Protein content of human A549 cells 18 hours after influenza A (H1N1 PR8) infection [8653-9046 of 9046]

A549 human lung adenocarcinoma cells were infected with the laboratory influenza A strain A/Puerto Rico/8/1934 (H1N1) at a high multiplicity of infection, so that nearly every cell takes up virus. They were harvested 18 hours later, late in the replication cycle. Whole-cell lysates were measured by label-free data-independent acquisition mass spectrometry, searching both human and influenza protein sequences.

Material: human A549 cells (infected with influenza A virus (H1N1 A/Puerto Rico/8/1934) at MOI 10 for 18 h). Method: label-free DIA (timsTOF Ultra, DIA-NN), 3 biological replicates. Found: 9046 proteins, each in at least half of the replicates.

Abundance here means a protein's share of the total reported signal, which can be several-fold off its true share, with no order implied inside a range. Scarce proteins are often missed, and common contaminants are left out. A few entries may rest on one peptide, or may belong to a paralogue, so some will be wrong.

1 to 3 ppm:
• 1-acylglycerol-3-phosphate O-acyltransferase ABHD5 (ABHD5) [Q8WTS1]
• Actin-binding LIM protein 3 (ABLIM3) [O94929]
• Acyl-CoA synthetase short-chain family member 3, mitochondrial (ACSS3) [Q9H6R3]
• Arf-GAP with dual PH domain-containing protein 1 (ADAP1) [O75689]
• tRNA-specific adenosine deaminase 2 (ADAT2) [Q7Z6V5]
• Protein argonaute-4 (AGO4) [Q9HCK5]
• Allograft inflammatory factor 1-like (AIF1L) [Q9BQI0]
• AP-3 complex subunit beta-2 (AP3B2) [Q13367]
• Aprataxin and PNK-like factor (APLF) [Q8IW19]
• Rho GTPase-activating protein 19 (ARHGAP19) [Q14CB8]
• Rho guanine nucleotide exchange factor 3 (ARHGEF3) [Q9NR81]
• V-type proton ATPase subunit E 2 (ATP6V1E2) [Q96A05]
• Phospholipid-transporting ATPase IA (ATP8A1) [Q9Y2Q0]
• UDP-GalNAc:beta-1,3-N-acetylgalactosaminyltransferase 2 (B3GALNT2) [Q8NCR0]
• N-acetyllactosaminide beta-1,3-N-acetylglucosaminyltransferase 2 (B3GNT2) [Q9NY97]
• BRCA1-associated RING domain protein 1 (BARD1) [Q99728]
• Protein PTHB1 (BBS9) [Q3SYG4]
• Breast carcinoma-amplified sequence 4 (BCAS4) [Q8TDM0]
• B-cell lymphoma 6 protein (BCL6) [P41182]
• Transcription factor TFIIIB component B'' homolog (BDP1) [A6H8Y1]
• BRD4-interacting chromatin-remodeling complex-associated protein-like (BICRAL) [Q6AI39]
• Fanconi anemia group J protein (BRIP1) [Q9BX63]
• BTB/POZ domain-containing protein 7 (BTBD7) [Q9P203]
• F-box/WD repeat-containing protein 1A (BTRC) [Q9Y297]
• Uncharacterized protein C1orf226 (C1orf226) [A1L170]
• Complement C1q tumor necrosis factor-related protein 1 (C1QTNF1) [Q9BXJ1]
• Phospholipid transfer protein C2CD2L (C2CD2L) [O14523]
• CDK5 and ABL1 enzyme substrate 2 (CABLES2) [Q9BTV7]
• Cell adhesion molecule 2 (CADM2) [Q8N3J6]
• Calcium-dependent secretion activator 2 (CADPS2) [Q86UW7]
• Caprin-2 (CAPRIN2) [Q6IMN6]
• Caspase recruitment domain-containing protein 10 (CARD10) [Q9BWT7]
• Zinc finger protein castor homolog 1 (CASZ1) [Q86V15]
• Centrosomal protein CCDC61 (CCDC61) [Q9Y6R9]
• Coiled-coil domain-containing protein 69 (CCDC69) [A6NI79]
• Coiled-coil domain-containing protein 7 (CCDC7) [Q96M83]
• Centriole, cilia and spindle-associated protein (CCSAP) [Q6IQ19]
• Serine/threonine-protein kinase MRCK gamma (CDC42BPG) [Q6DT37]
• Cell division cycle-associated protein 3 (CDCA3) [Q99618]
• Cell division cycle-associated 7-like protein (CDCA7L) [Q96GN5]
• Cyclin-dependent kinase 19 (CDK19) [Q9BWU1]
• Phosphatidate cytidylyltransferase 1 (CDS1) [Q92903]
• DNA replication factor Cdt1 (CDT1) [Q9H211]
• Centromere protein I (CENPI) [Q92674]
• Centromere protein M (CENPM) [Q9NSP4]
• Centrosomal protein 20 (CEP20) [Q96NB1]
• Centrosomal protein of 68 kDa (CEP68) [Q76N32]
• Centrosomal protein of 72 kDa (CEP72) [Q9P209]
• Centrosomal protein of 76 kDa (CEP76) [Q8TAP6]
• Cell growth regulator with EF hand domain protein 1 (CGREF1) [Q99674]
• Carbohydrate sulfotransferase 11 (CHST11) [Q9NPF2]
• H(+)/Cl(-) exchange transporter 4 (CLCN4) [P51793]
• C-type lectin domain family 2 member B (CLEC2B) [Q92478]
• CNK3/IPCEF1 fusion protein (CNK3/IPCEF1) [G9CGD6]
• Protein cordon-bleu (COBL) [O75128]
• Cochlin (COCH) [O43405]
• Collagen alpha-1(II) chain (COL2A1) [P02458]
• Collagen alpha-1(V) chain (COL5A1) [P20908]
• Collagen alpha-1(VI) chain (COL6A1) [P12109]
• Collagen alpha-2(VI) chain (COL6A2) [P12110]
• EF-hand calcium-binding domain-containing protein 4B (CRACR2A) [Q9BSW2]
• Protein cramped-like (CRAMP1) [Q96RY5]
• Cyclic AMP-responsive element-binding protein 3-like protein 2 (CREB3L2) [Q70SY1]
• Centriolar satellite-associated tubulin polyglutamylase complex regulator 1 (CSTPP1) [Q9H6J7]
• Cathepsin O (CTSO) [P43234]
• Deformed epidermal autoregulatory factor 1 homolog (DEAF1) [O75398]
• Deubiquitinase DESI2 (DESI2) [Q9BSY9]
• Protein DGCR6 (DGCR6) [Q14129]
• Diacylglycerol kinase theta (DGKQ) [P52824]
• Dickkopf-related protein 3 (DKK3) [Q9UBP4]
• Myotonin-protein kinase (DMPK) [Q09013]
• Cyclin-D-binding Myb-like transcription factor 1 (DMTF1) [Q9Y222]
• Dynein axonemal assembly factor 9 (DNAAF9) [Q5TEA3]
• ELL-associated factor 1 (EAF1) [Q96JC9]
• Enoyl-CoA hydratase domain-containing protein 3, mitochondrial (ECHDC3) [Q96DC8]
• ER degradation-enhancing alpha-mannosidase-like protein 1 (EDEM1) [Q92611]
• EEF1A lysine methyltransferase 3 (EEF1AKMT3) [Q96AZ1]
• Protein-lysine N-methyltransferase EEF2KMT (EEF2KMT) [Q96G04]
• ETS homologous factor (EHF) [Q9NZC4]
• Very long chain fatty acid elongase 2 (ELOVL2) [Q9NXB9]
• Glutamyl aminopeptidase (ENPEP) [Q07075]
• Ectonucleoside triphosphate diphosphohydrolase 7 (ENTPD7) [Q9NQZ7]
• Endosome-associated-trafficking regulator 1 (ENTR1) [Q96C92]
• Eomesodermin homolog (EOMES) [O95936]
• Ephrin type-B receptor 3 (EPHB3) [P54753]
• Protein eva-1 homolog C (EVA1C) [P58658]
• Exonuclease 1 (EXO1) [Q9UQ84]
• Exostosin-1 (EXT1) [Q16394]
• Coagulation factor XIII A chain (F13A1) [P00488]
• Fanconi anemia core complex-associated protein 24 (FAAP24) [Q9BTP7]
• Protein FAM167A (FAM167A) [Q96KS9]
• Protein FAM171A1 (FAM171A1) [Q5VUB5]
• Protein FAM200C (FAM200C) [Q8IZ13]
• Protein FAM8A1 (FAM8A1) [Q9UBU6]
• Fas-binding factor 1 (FBF1) [Q8TES7]
• F-box only protein 46 (FBXO46) [Q6PJ61]
• F-box/WD repeat-containing protein 5 (FBXW5) [Q969U6]
• Fibroblast growth factor-binding protein 3 (FGFBP3) [Q8TAT2]
• Fibrinogen-like protein 1 (FGL1) [Q08830]
• FH1/FH2 domain-containing protein 3 (FHOD3) [Q2V2M9]
• FIGNL1-interacting regulator of recombination and mitosis (FIRRM) [Q9NSG2]
• Ribitol-5-phosphate transferase FKTN (FKTN) [O75072]
• Choline/ethanolamine transporter FLVCR2 (FLVCR2) [Q9UPI3]
• Formin-2 (FMN2) [Q9NZ56]
• Forkhead box protein C1 (FOXC1) [Q12948]
• Follistatin-related protein 4 (FSTL4) [Q6MZW2]
• GDP-fucose protein O-fucosyltransferase 3 (FUT10) [Q6P4F1]
• Polypeptide N-acetylgalactosaminyltransferase 18 (GALNT18) [Q6P9A2]
• Dynein regulatory complex subunit 4 (GAS8) [O95995]
• 2-amino-3-ketobutyrate coenzyme A ligase, mitochondrial (GCAT) [O75600]
• GTP cyclohydrolase 1 (GCH1) [P30793]
• N-acetyllactosaminide beta-1,6-N-acetylglucosaminyl-transferase (GCNT2) [Q8N0V5]
• Lysophospholipase D GDPD3 (GDPD3) [Q7L5L3]
• GTP-binding protein GEM (GEM) [P55040]
• Glucose-fructose oxidoreductase domain-containing protein 1 (GFOD1) [Q9NXC2]
• Glycosylated lysosomal membrane protein (GLMP) [Q8WWB7]
• Guanine nucleotide-binding protein G(z) subunit alpha (GNAZ) [P19086]
• Guanine nucleotide-binding protein G(I)/G(S)/G(O) subunit gamma-10 (GNG10) [P50151]
• Guanine nucleotide-binding protein G(I)/G(S)/G(O) subunit gamma-4 (GNG4) [P50150]
• Glycerol-3-phosphate acyltransferase 1, mitochondrial (GPAM) [Q9HCL2]
• G patch domain-containing protein 2-like (GPATCH2L) [Q9NWQ4]
• Transmembrane glycoprotein NMB (GPNMB) [Q14956]
• Integral membrane protein GPR180 (GPR180) [Q86V85]
• G protein-regulated inducer of neurite outgrowth 2 (GPRIN2) [O60269]
• G protein-coupled receptor kinase 5 (GRK5) [P34947]
• Glutathione S-transferase A4 (GSTA4) [O15217]
• Very-long-chain (3R)-3-hydroxyacyl-CoA dehydratase 4 (HACD4) [Q5VWC8]
• 2-Hydroxyacid oxidase 1 (HAO1) [Q9UJM8]
• Hyaluronan and proteoglycan link protein 3 (HAPLN3) [Q96S86]
• Histone deacetylase 5 (HDAC5) [Q9UQL6]
• Homeodomain-interacting protein kinase 3 (HIPK3) [Q9H422]
• Homeobox protein Hox-B3 (HOXB3) [P14651]
• Homologous recombination OB-fold protein (HROB) [Q8N3J3]
• 3 beta-hydroxysteroid dehydrogenase type 7 (HSD3B7) [Q9H2F3]
• Hyccin 2 (HYCC2) [Q8IXS8]
• ICOS ligand (ICOSLG) [O75144]
• Interferon alpha-inducible protein 6 (IFI6) [P09912]
• Protein ILRUN (ILRUN) [Q9H6K1]
• Inositol-trisphosphate 3-kinase B (ITPKB) [P27987]
• Jerky protein homolog-like (JRKL) [Q9Y4A0]
• Calcium-activated potassium channel subunit alpha-1 (KCNMA1) [Q12791]
• BTB/POZ domain-containing protein KCTD14 (KCTD14) [Q9BQ13]
• BTB/POZ domain-containing protein KCTD7 (KCTD7) [Q96MP8]
• ER lumen protein-retaining receptor 3 (KDELR3) [O43731]
• Lysine-specific demethylase 4D (KDM4D) [Q6B0I6]
• Lysine-specific demethylase 5D (KDM5D) [Q9BY66]
• Uncharacterized protein KIAA0232 (KIAA0232) [Q92628]
• Centrosomal protein kizuna (KIZ) [Q2M2Z5]
• Krueppel-like factor 10 (KLF10) [Q13118]
• Kelch-like protein 24 (KLHL24) [Q6TFL4]
• KRAB domain-containing protein 4 (KRBOX4) [Q5JUW0]
• Purine nucleoside phosphorylase LACC1 (LACC1) [Q8IV20]
• Laminin subunit beta-2 (LAMB2) [P55268]
• Xylosyl- and glucuronyltransferase LARGE1 (LARGE1) [O95461]
• Lebercilin (LCA5) [Q86VQ0]
• LIM domain-containing protein 2 (LIMD2) [Q9BT23]
• LIM domain kinase 2 (LIMK2) [P53671]
• Protein lin-37 homolog (LIN37) [Q96GY3]
• LON peptidase N-terminal domain and RING finger protein 3 (LONRF3) [Q496Y0]
• Leucine-rich repeat-containing protein 28 (LRRC28) [Q86X40]
• Leucine-rich repeat-containing protein 49 (LRRC49) [Q8IUZ0]
• Leucine rich adaptor protein 1-like (LURAP1L) [Q8IV03]
• LYR motif-containing protein 9 (LYRM9) [A8MSI8]
• Lysosomal-trafficking regulator (LYST) [Q99698]
• Repressor of RNA polymerase III transcription MAF1 homolog (MAF1) [Q9H063]
• Transcription factor MafF (MAFF) [Q9ULX9]
• Protein MANBAL (MANBAL) [Q9NQG1]
• Glycoprotein endo-alpha-1,2-mannosidase-like protein (MANEAL) [Q5VSG8]
• Mitogen-activated protein kinase kinase kinase 15 (MAP3K15) [Q6ZN16]
• DNA helicase MCM9 (MCM9) [Q9NXL9]
• Methyltransferase-like protein 22 (METTL22) [Q9BUU2]
• RNA-binding E3 ubiquitin-protein ligase MEX3C (MEX3C) [Q5U5Q3]
• Protein MGARP (MGARP) [Q8TDB4]
• MAP kinase-interacting serine/threonine-protein kinase 2 (MKNK2) [Q9HBH9]
• DNA mismatch repair protein Mlh3 (MLH3) [Q9UHC1]
• Protein AF-17 (MLLT6) [P55198]
• Modulator of apoptosis 1 (MOAP1) [Q96BY2]
• Melanoregulin (MREG) [Q8N565]
• MORF4 family associated protein 1 like 2 (MRFAP1L2) [B2RBV5]
• Homeobox protein MSX-1 (MSX1) [P28360]
• Metallothionein-2 (MT2A) [P02795]
• Adenine DNA glycosylase (MUTYH) [Q9UIF7]
• Myoneurin (MYNN) [Q9NPC7]
• N-terminal EF-hand calcium-binding protein 2 (NECAB2) [Q7Z6G3]
• Neuroepithelial cell-transforming gene 1 protein (NET1) [Q7Z628]
• Neuropilin and tolloid-like protein 1 (NETO1) [Q8TDF5]
• Neuropilin and tolloid-like protein 2 (NETO2) [Q8NC67]
• Nuclear factor 1 X-type (NFIX) [Q14938]
• Magnesium transporter NIPA2 (NIPA2) [Q8N8Q9]
• BOS complex subunit NOMO3 (NOMO3/NOMO2) [P69849]
• Nephrocystin-1 (NPHP1) [O15259]
• GATOR1 complex protein NPRL2 (NPRL2) [Q8WTW4]
• GATOR1 complex protein NPRL3 (NPRL3) [Q12980]
• Protein Mis18-beta (OIP5) [O43482]
• Oxidative stress-responsive serine-rich protein 1 (OSER1) [Q9NX31]
• Oxidative stress-induced growth inhibitor 2 (OSGIN2) [Q9Y236]
• OTU domain-containing protein 3 (OTUD3) [Q5T2D3]
• Proton-activated chloride channel (PACC1) [Q9H813]
• Peptidyl-glycine alpha-amidating monooxygenase (PAM) [P19021]
• Membrane progestin receptor gamma (PAQR5) [Q9NXK6]
• Poly(rC)-binding protein 3 (PCBP3) [P57721]
• Proprotein convertase subtilisin/kexin type 9 (PCSK9) [Q8NBP7]
• cAMP and cAMP-inhibited cGMP 3',5'-cyclic phosphodiesterase 10A (PDE10A) [Q9Y233]
• [Pyruvate dehydrogenase (acetyl-transferring)] kinase isozyme 1, mitochondrial (PDK1) [Q15118]
• Na(+)/H(+) exchange regulatory cofactor NHE-RF3 (PDZK1) [Q5T2W1]
• E3 ubiquitin-protein ligase pellino homolog 1 (PELI1) [Q96FA3]
• E3 ubiquitin-protein ligase pellino homolog 2 (PELI2) [Q9HAT8]
• Protein PET117 homolog, mitochondrial (PET117) [Q6UWS5]
• GPI inositol-deacylase (PGAP1) [Q75T13]
• Post-GPI attachment to proteins factor 6 (PGAP6) [Q9HCN3]
• PH domain leucine-rich repeat-containing protein phosphatase 1 (PHLPP1) [O60346]
• E3 SUMO-protein ligase PIAS3 (PIAS3) [Q9Y6X2]
• Phosphatidylinositol N-acetylglucosaminyltransferase subunit Q (PIGQ) [Q9BRB3]
• Pituitary homeobox 1 (PITX1) [P78337]
• Pleckstrin homology domain-containing family G member 1 (PLEKHG1) [Q9ULL1]
• Pleckstrin homology domain-containing family M member 3 (PLEKHM3) [Q6ZWE6]
• Protein phosphatase 1 regulatory inhibitor subunit 16B (PPP1R16B) [Q96T49]
• Peroxisome proliferator-activated receptor gamma coactivator-related protein 1 (PPRC1) [Q5VV67]
• Endothelial protein C receptor (PROCR) [Q9UNN8]
• Proline-rich protein 11 (PRR11) [Q96HE9]
• Proline-rich protein 36 (PRR36) [Q9H6K5]
• Proline-rich protein 5-like (PRR5L) [Q6MZQ0]
• Peroxiredoxin-like 2C (PRXL2C) [Q7RTV5]
• Proteasome assembly chaperone 3 (PSMG3) [Q9BT73]
• Inactive tyrosine-protein kinase 7 (PTK7) [Q13308]
• tRNA pseudouridine synthase Pus10 (PUS10) [Q3MIT2]
• 2-phosphoxylose phosphatase 1 (PXYLP1) [Q8TE99]
• Ras-related protein Rab-36 (RAB36) [O95755]
• Ras-related protein Rab-38 (RAB38) [P57729]
• DNA repair protein RAD51 homolog 1 (RAD51) [Q06609]
• DNA repair protein RAD51 homolog 2 (RAD51B) [O15315]
• Cell cycle checkpoint control protein RAD9A (RAD9A) [Q99638]
• Retinoic acid receptor alpha (RARA) [P10276]
• Ras GTPase-activating protein 4 (RASA4) [O43374]
• Ras association domain-containing protein 4 (RASSF4) [Q9H2L5]
• Probable RNA-binding protein 23 (RBM23) [Q86U06]
• Calcipressin-1 (RCAN1) [P53805]
• RNA exonuclease 1 homolog (REXO1) [Q8N1G1]
• Refilin-B (RFLNB) [Q8N5W9]
• Beta-1,3-N-acetylglucosaminyltransferase radical fringe (RFNG) [Q9Y644]
• Regulator of G-protein signaling 19 (RGS19) [P49795]
• Rho-related GTP-binding protein RhoQ (RHOQ) [P17081]
• Rab-interacting lysosomal protein (RILP) [Q96NA2]
• E3 ubiquitin-protein ligase RNF4 (RNF4) [P78317]
• Ras-related GTP-binding protein D (RRAGD) [Q9NQL2]
• Regulator of telomere elongation helicase 1 (RTEL1) [Q9NZ71]
• Run domain Beclin-1-interacting and cysteine-rich domain-containing protein (RUBCN) [Q92622]
• Protein S100-A9 (S100A9) [P06702]
• Sterile alpha motif domain-containing protein 11 (SAMD11) [Q96NU1]
• Sphingomyelin synthase-related protein 1 (SAMD8) [Q96LT4]
• Suppressor APC domain-containing protein 2 (SAPCD2) [Q86UD0]
• Sodium channel and clathrin linker 1 (SCLT1) [Q96NL6]
• Polycomb protein SCMH1 (SCMH1) [Q96GD3]
• Sex comb on midleg-like protein 1 (SCML1) [Q9UN30]
• Serine/threonine-protein kinase Sgk1 (SGK1) [O00141]
• Shugoshin 1 (SGO1) [Q5FBB7]
• Sphingosine-1-phosphate phosphatase 2 (SGPP2) [Q8IWX5]
• E3 ubiquitin-protein ligase SH3RF3 (SH3RF3) [Q8TEJ3]
• SH3 domain and tetratricopeptide repeat-containing protein 1 (SH3TC1) [Q8TE82]
• Protein shisa-4 (SHISA4) [Q96DD7]
• Protein Shroom1 (SHROOM1) [Q2M3G4]
• Homeobox protein SIX5 (SIX5) [Q8N196]
• Ski oncogene (SKI) [P12755]
• Reduced folate transporter (SLC19A1) [P41440]
• Solute carrier family 25 member 33 (SLC25A33) [Q9BSK2]
• Sodium-independent sulfate anion transporter (SLC26A11) [Q86WA9]
• Equilibrative nucleoside transporter 2 (SLC29A2) [Q14542]
• Solute carrier family 35 member E2B (SLC35E2B) [P0CK96]
• Zinc transporter ZIP1 (SLC39A1) [Q9NY26]
• Solute carrier family 41 member 1 (SLC41A1) [Q8IVJ1]
• Organic solute transporter subunit beta (SLC51B) [Q86UW2]
• Solute carrier family 52, riboflavin transporter, member 2 (SLC52A2) [Q9HAB3]
• Sodium/hydrogen exchanger 2 (SLC9A2) [Q9UBY0]
• Protein SLX4IP (SLX4IP) [Q5VYV7]
• Small integral membrane protein 13 (SMIM13) [P0DJ93]
• Single-strand selective monofunctional uracil DNA glycosylase (SMUG1) [Q53HV7]
• Sorting nexin-10 (SNX10) [Q9Y5X0]
• Transcription factor SOX-4 (SOX4) [Q06945]
• Spermatogenesis-associated protein 13 (SPATA13) [Q96N96]
• Mitochondria-eating protein (SPATA18) [Q8TC71]
• Spindlin-2B (SPIN2B) [Q9BPZ2]
• Signal peptide peptidase-like 3 (SPPL3) [Q8TCT6]
• DNA-dependent metalloprotease SPRTN (SPRTN) [Q9H040]
• Protein sprouty homolog 1 (SPRY1) [O43609]
• Beta-galactoside alpha-2,6-sialyltransferase 1 (ST6GAL1) [P15907]
• Serine/threonine-protein kinase 17A (STK17A) [Q9UEE5]
• Stathmin-3 (STMN3) [Q9NZ72]
• Stonin-1 (STON1) [Q9Y6Q2]
• Succinyl-CoA:glutarate CoA-transferase (SUGCT) [Q9HAC7]
• DNA repair protein SWI5 homolog (SWI5) [Q1ZZU3]
• TBC1 domain family member 30 (TBC1D30) [Q9Y2I9]
• Trichoplein keratin filament-binding protein (TCHP) [Q9BT92]
• Transcriptional enhancer factor TEF-5 (TEAD3) [Q99594]
• Transcription factor Dp-2 (TFDP2) [Q14188]
• THAP domain-containing protein 1 (THAP1) [Q9NVV9]
• TIR domain-containing adapter molecule 1 (TICAM1) [Q8IUC6]
• Tigger transposable element-derived protein 2 (TIGD2) [Q4W5G0]
• Mitochondrial import inner membrane translocase subunit Tim17-A (TIMM17A) [Q99595]
• Metalloproteinase inhibitor 4 (TIMP4) [Q99727]
• Transducin-like enhancer protein 4 (TLE4) [Q04727]
• Transmembrane protein 131-like (TMEM131L) [A2VDJ0]
• Transmembrane protein 47 (TMEM47) [Q9BQJ4]
• Poly [ADP-ribose] polymerase tankyrase-2 (TNKS2) [Q9H2K2]
• TNF receptor-associated factor 1 (TRAF1) [Q13077]
• Tripartite motif-containing protein 2 (TRIM2) [Q9C040]
• E3 ubiquitin-protein ligase TRIM37 (TRIM37) [O94972]
• Tetraspanin-33 (TSPAN33) [Q86UF1]
• Tetratricopeptide repeat protein 31 (TTC31) [Q49AM3]
• Tubulin polyglutamylase TTLL5 (TTLL5) [Q6EMB2]
• Ufm1-specific protease 1 (UFSP1) [Q6NVU6]
• UDP-glucuronosyltransferase 2B10 (UGT2B10) [P36537]
• UDP-glucuronosyltransferase 2B15 (UGT2B15) [P54855]
• Serine/threonine-protein kinase ULK2 (ULK2) [Q8IYT8]
• Putative E3 ubiquitin-protein ligase UNKL (UNKL) [Q9H9P5]
• Harmonin (USH1C) [Q9Y6N9]
• Ubiquitin carboxyl-terminal hydrolase 20 (USP20) [Q9Y2K6]
• SUMO-specific isopeptidase USPL1 (USPL1) [Q5W0Q7]
• Vesicle-associated membrane protein 1 (VAMP1) [P23763]
• Winged helix repair factor 1 (WHR1) [P49842]
• WD repeat and SOCS box-containing protein 1 (WSB1) [Q9Y6I7]
• WD repeat and SOCS box-containing protein 2 (WSB2) [Q9NYS7]
• Zinc finger and BTB domain-containing protein 12 (ZBTB12) [Q9Y330]
• Zinc finger and BTB domain-containing protein 45 (ZBTB45) [Q96K62]
• Zinc finger CCCH domain-containing protein 8 (ZC3H8) [Q8N5P1]
• Palmitoyltransferase ZDHHC2 (ZDHHC2) [Q9UIJ5]
• Zinc finger protein with KRAB and SCAN domains 2 (ZKSCAN2) [Q63HK3]
• Zinc finger MYM-type protein 6 (ZMYM6) [O95789]
• Zinc finger protein 121 (ZNF121) [P58317]
• Zinc finger protein 140 (ZNF140) [P52738]
• Zinc finger protein 180 (ZNF180) [Q9UJW8]
• Zinc finger protein 195 (ZNF195) [O14628]
• Zinc finger protein 211 (ZNF211) [Q13398]
• Zinc finger protein 225 (ZNF225) [Q9UK10]
• Zinc finger protein 280A (ZNF280A) [P59817]
• Zinc finger protein 335 (ZNF335) [Q9H4Z2]
• Zinc finger protein 430 (ZNF430) [Q9H8G1]
• Zinc finger protein 480 (ZNF480) [Q8WV37]
• Zinc finger protein 548 (ZNF548) [Q8NEK5]
• Zinc finger protein 566 (ZNF566) [Q969W8]
• Zinc finger protein 568 (ZNF568) [Q3ZCX4]
• Zinc finger protein 587 (ZNF587) [Q96SQ5]
• Zinc finger protein 773 (ZNF773) [Q6PK81]
• DNA annealing helicase and endonuclease ZRANB3 (ZRANB3) [Q5FWF4]
• Zinc finger and SCAN domain-containing protein 21 (ZSCAN21) [Q9Y5A6]

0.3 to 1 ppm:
• Adhesion G protein-coupled receptor L1 (ADGRL1) [O94910]
• Amyloid-beta A4 precursor protein-binding family A member 3 (APBA3) [O96018]
• Aquaporin-3 (AQP3) [Q92482]
• Aspartate beta-hydroxylase domain-containing protein 1 (ASPHD1) [Q5U4P2]
• ATPase inhibitor, mitochondrial (ATP5IF1) [Q9UII2]
• V-type proton ATPase subunit B, kidney isoform (ATP6V1B1) [P15313]
• Baculoviral IAP repeat-containing protein 5 (BIRC5) [O15392]
• UPF0547 protein C16orf87 (C16orf87) [Q6PH81]
• Cytosolic arginine sensor for mTORC1 subunit 1 (CASTOR1) [Q8WTX7]
• CDAN1-interacting nuclease 1 (CDIN1) [Q9Y2V0]
• CASP8 and FADD-like apoptosis regulator (CFLAR) [O15519]
• Dual specificity protein phosphatase 16 (DUSP16) [Q9BY84]
• Very long chain fatty acid elongase 6 (ELOVL6) [Q9H5J4]
• Protein EVI2B (EVI2B) [P34910]
• F-box/LRR-repeat protein 15 (FBXL15) [Q9H469]
• F-box only protein 33 (FBXO33) [Q7Z6M2]
• Growth arrest-specific protein 6 (GAS6) [Q14393]
• Limb region 1 protein homolog (LMBR1) [Q8WVP7]
• Ninein-like protein (NINL) [Q9Y2I6]
• 1-phosphatidylinositol 4,5-bisphosphate phosphodiesterase epsilon-1 (PLCE1) [Q9P212]
• Prickle-like protein 1 (PRICKLE1) [Q96MT3]
• Proline and serine-rich protein 3 (PROSER3) [Q2NL68]
• Gamma-secretase subunit PEN-2 (PSENEN) [Q9NZ42]
• RNA binding protein fox-1 homolog 3 (RBFOX3) [A6NFN3]
• Excitatory amino acid transporter 3 (SLC1A1) [P43005]
• Mitochondrial adenyl nucleotide antiporter SLC25A23 (SLC25A23) [Q9BV35]
• Solute carrier family 2, facilitated glucose transporter member 8 (SLC2A8) [Q9NY64]
• Electroneutral sodium bicarbonate exchanger 1 (SLC4A8) [Q2Y0W8]
• Solute carrier organic anion transporter family member 3A1 (SLCO3A1) [Q9UIG8]
• SMC5-SMC6 complex localization factor protein 1 (SLF1) [Q9BQI6]
• SPARC-related modular calcium-binding protein 1 (SMOC1) [Q9H4F8]
• Clathrin coat assembly protein AP180 (SNAP91) [O60641]
• snRNA-activating protein complex subunit 5 (SNAPC5) [O75971]
• Tyrosine-protein kinase SYK (SYK) [P43405]
• Tissue factor pathway inhibitor (TFPI) [P10646]
• Transmembrane protein 164 (TMEM164) [Q5U3C3]
• Tumor protein 63 (TP63) [Q9H3D4]
• Histone demethylase UTY (UTY) [O14607]
• Vasorin (VASN) [Q6EMK4]
• Protein yippee-like 1 (YPEL1) [O60688]
• YY1-associated protein 1 (YY1AP1) [Q9H869]
• Zinc finger and BTB domain-containing protein 17 (ZBTB17) [Q13105]
• Zinc finger homeobox protein 4 (ZFHX4) [Q86UP3]
• Zinc finger protein 202 (ZNF202) [O95125]
• Zinc finger protein 316 (ZNF316) [A6NFI3]
• Zinc finger protein 584 (ZNF584) [Q8IVC4]
• Zinc finger protein 776 (ZNF776) [Q68DI1]
• Zinc finger protein 791 (ZNF791) [Q3KP31]
• Zinc finger-containing ubiquitin peptidase 1 (ZUP1) [Q96AP4]
• Zinc finger protein ZXDC (ZXDC) [Q2QGD7]